## Mus musculus Erich5 Glutamate-rich protein 5

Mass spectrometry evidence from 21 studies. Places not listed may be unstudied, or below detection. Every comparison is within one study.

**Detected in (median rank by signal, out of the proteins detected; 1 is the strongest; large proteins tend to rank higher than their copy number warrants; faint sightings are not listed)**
  cornea (Mus musculus with Homo sapiens) [#280 of 830 (1 study)]
  cornea [#290 of 880 (1 study)]
  pancreas [#1500 of 7400 (2 studies, 1200 to 1700)]
  lens fiber cells [#860 of 2300 (1 study)]
  tear fluid [#670 of 1300 (2 studies, 620 to 710)]
  pancreatic epithelial cells [#1600 of 5400 (1 study)]
  full-grown oocytes [#1500 of 3200 (2 studies)]
  lens [#1700 of 3100 (2 studies, 1500 to 1900)]
  mini-oocytes [#2500 of 6000 (1 study)]
  retina [#2700 of 6100 (2 studies, 2500 to 2900)]
  1-cell embryo [#1700 of 2500 (1 study)]
  Paneth cells (Mus musculus with Salmonella enterica) [#2500 of 4600 (1 study)]
  neural retina [#2700 of 5300 (1 study)]
  Paneth cells [#2700 of 4600 (1 study)]
  thalamus [#4700 of 8800 (1 study)]
  brain [#5400 of 9400 (1 study)]
  striatum [#6100 of 8800 (1 study)]

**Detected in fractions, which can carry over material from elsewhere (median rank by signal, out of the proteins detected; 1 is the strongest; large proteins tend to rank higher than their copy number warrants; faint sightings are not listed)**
  pancreas, peptide fraction (molecular weight cut-off filtrate) [#92 of 510 (1 study)]

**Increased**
  postnatal day 30 vs postnatal day 1, wild type — whole lenses of postnatal day 30 C57BL/6J mice vs whole lenses of postnatal day 1 C57BL/6J mice — 2× (n=3)
  postnatal day 5 vs day 2 — oocytes isolated from mouse ovaries — 3× (n=6)

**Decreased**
  8-cell embryo vs 4-cell embryo — mouse oocytes and preimplantation embryos — 1.6× (n=3)
  blastocyst vs full-grown oocyte — blastocysts from C57BL/6J female x PWK/PhJ male mice, cultured in vitro from 8-cell embryos vs full-grown oocytes of C57BL/6J female mice — quantified only in Full-grown oocyte (n=2)
  4F mini-oocytes (day 21) vs in vivo fully grown oocytes — oocyte-like cells (mini-oocytes) induced in culture from mouse embryonic stem cells vs fully grown oocytes collected from ovaries of mice — 2.3× (n=3)
  8F mini-oocytes (day 21) vs in vivo fully grown oocytes — oocyte-like cells (mini-oocytes) induced in culture from mouse embryonic stem cells vs fully grown oocytes collected from ovaries of mice — 3.4× (n=3)
  cerulein-induced acute pancreatitis vs sham — pancreas of mice — 2.3× (n=6)
  corneal abrasion (18 h) vs basal, in Pax6+/- mutant mice — tears of adult male mice — 3× (n=5)
  Pax6+/- mutant vs Pax6+/+ control, basal tears — tears of adult female mice — 1.6× (n=5)